HYOU1 (Hypoxia up-regulated protein 1) in Felis catus [A0ABI7ZPE1]

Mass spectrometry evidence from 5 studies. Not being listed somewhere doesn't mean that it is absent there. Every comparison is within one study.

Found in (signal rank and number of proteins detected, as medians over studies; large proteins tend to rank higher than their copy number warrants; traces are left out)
oocytes: #100 of 3200 (1 study)
brain: #140 of 1300 (1 study)
renal cortex: #310 of 2600 (1 study)
renal medulla: #480 of 2400 (1 study)
blood serum: #570 of 1600 (1 study)
connective tissue: #920 of 1800 (1 study)
skeletal muscle: #1400 of 2100 (1 study)